Title: Mus musculus Sel1l3 (Protein sel-1 homolog 3)

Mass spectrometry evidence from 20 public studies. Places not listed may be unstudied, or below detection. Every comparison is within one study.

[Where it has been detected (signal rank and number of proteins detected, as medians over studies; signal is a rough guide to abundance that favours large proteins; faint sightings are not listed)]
• colon epithelium (Mus musculus with Citrobacter rodentium) [no. 1300 of 6300 (1 study)]
• gastric epithelial cells [no. 1400 of 4400 (1 study)]
• colon epithelial cells [no. 1800 of 5800 (4 studies, 1400 to 2100)]
• intestinal epithelial cells [no. 2400 of 7300 (1 study)]
• MIN6 cells [no. 3000 of 8300 (1 study)]
• Paneth cells (Mus musculus with Salmonella enterica) [no. 2200 of 4600 (1 study)]
• Paneth cells [no. 2300 of 4600 (1 study)]
• kidney [no. 3200 of 6700 (3 studies, 2700 to 5800)]
• proximal colon [no. 3200 of 5900 (1 study)]
• hepatoma cells [no. 4100 of 8600 (1 study)]
• distal colon [no. 3400 of 6000 (1 study)]
• colon [no. 4600 of 9400 (2 studies, 3900 to 5300)]
• ileum [no. 3700 of 6100 (1 study)]
• stomach [no. 4400 of 7700 (1 study)]
• liver [no. 4700 of 8100 (2 studies, 2900 to 6400)]
• large intestine [no. 5000 of 7300 (1 study)]
• brain [no. 7200 of 11000 (1 study)]

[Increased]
• wild-type C. rodentium-attached cells (6 dpi) vs uninfected — EpCAM+ colonic epithelial cells sorted from distal colon of C57BL/6 mice — 1.5× (n=3)
• CRM12 C. rodentium-attached cells (6 dpi) vs uninfected — EpCAM+ colonic epithelial cells sorted from distal colon of C57BL/6 mice — 1.7× (n=3)
• CMTR1 conditional knockout (Emx1-Cre) vs wild type — hippocampus of 10-week-old male mice — 1.5× (n=4)
• wild-type Citrobacter rodentium infection vs uninfected — intestinal epithelial cells isolated from the colon of mice — 1.4× (n=2)

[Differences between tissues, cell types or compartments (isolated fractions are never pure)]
• kidney vs brain — Mus musculus — 4.4× higher (n=2)